TG 16:0_31:0

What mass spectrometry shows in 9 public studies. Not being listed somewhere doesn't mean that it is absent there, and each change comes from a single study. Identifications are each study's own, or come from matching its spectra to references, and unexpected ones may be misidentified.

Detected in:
• blood plasma (Homo sapiens) | 3 studies
• blood serum (Homo sapiens) | 1 study
• umbilical cord blood plasma (Homo sapiens) | 1 study
• T-47D cells (Homo sapiens) | 1 study
• A549 cells (Homo sapiens) | 1 study
• bone marrow-derived macrophages (Mus musculus) | 1 study
• liver (Mus musculus) | 1 study

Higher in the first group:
• acetylated LDL preload vs untreated [bone marrow-derived macrophages from male C57BL/6J mice]: 12x (n=4)
• TLR2 ligand (48 h) vs untreated [bone marrow-derived macrophages from male C57BL/6J mice]: 5.3x (n=4)
• TLR3 ligand (48 h) vs untreated [bone marrow-derived macrophages from male C57BL/6J mice]: 22x (n=4)
• TLR4 ligand (48 h) vs untreated [bone marrow-derived macrophages from male C57BL/6J mice]: 59x (n=4); this study has 5 more such comparisons
• TLR2 ligand (24 h) vs untreated [bone marrow-derived macrophages differentiated in culture from C57BL/6J mice]: 2.2x (n=4)
• TLR4 ligand (24 h) vs untreated [bone marrow-derived macrophages differentiated in culture from C57BL/6J mice]: 1.8x (n=4)
• TLR7 ligand (24 h) vs untreated [bone marrow-derived macrophages differentiated in culture from C57BL/6J mice]: 2.4x (n=4)
• TLR9 ligand (24 h) vs untreated [bone marrow-derived macrophages differentiated in culture from C57BL/6J mice]: 2.4x (n=4); this study has 5 more such comparisons
• TLR2 ligand (48 h) vs untreated, wild type [bone marrow-derived macrophages from C57BL/6J mice]: 15x (n=4)
• TLR3 ligand (48 h) vs untreated, wild type [bone marrow-derived macrophages from C57BL/6J mice]: 11x (n=3)
• TLR4 ligand (48 h) vs untreated, wild type [bone marrow-derived macrophages from C57BL/6J mice]: 52x (n=4)
• TLR2 ligand (48 h) vs untreated, TRIF knockout [bone marrow-derived macrophages from C57BL/6J mice]: 13x (n=4); this study has 2 more such comparisons
• TLR2 ligand (48 h) vs untreated [bone marrow-derived macrophages from C57BL/6J mice]: 17x (n=4)
• TLR3 ligand (48 h) vs untreated [bone marrow-derived macrophages from C57BL/6J mice]: 28x (n=4)
• TLR4 ligand (48 h) vs untreated [bone marrow-derived macrophages from C57BL/6J mice]: 83x (n=4)
• TLR7 ligand (48 h) vs untreated [bone marrow-derived macrophages from C57BL/6J mice]: 140x (n=4); this study has 2 more such comparisons
• interferon-beta vs untreated [bone marrow-derived macrophages from C57BL/6J mice, wild-type]: 4.7x (n=4)
• interferon-gamma vs untreated [bone marrow-derived macrophages from C57BL/6J mice, wild-type]: 3.3x (n=4)
• TLR3 ligand vs untreated [bone marrow-derived macrophages from C57BL/6J mice, wild-type]: 9.7x (n=4)
• TLR4 ligand vs untreated [bone marrow-derived macrophages from C57BL/6J mice, wild-type]: 59x (n=4); this study has 4 more such comparisons
• giredestrant (1 nM, 7 days) vs DMSO [human MCF-7 breast cancer cells]: 1.6x (n=4)
• giredestrant plus palbociclib (7 days) vs DMSO [human MCF-7 breast cancer cells]: 2.2x (n=4)

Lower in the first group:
• doxycycline vs no doxycycline, luciferase construct [human A549 lung cancer cells with doxycycline-inducible NRF2 shRNA and rescue construct]: 2.1x (n=4)
• doxycycline vs no doxycycline, NRF2 Neh4,5 mutant construct [human A549 lung cancer cells with doxycycline-inducible NRF2 shRNA and rescue construct]: 1.8x (n=4)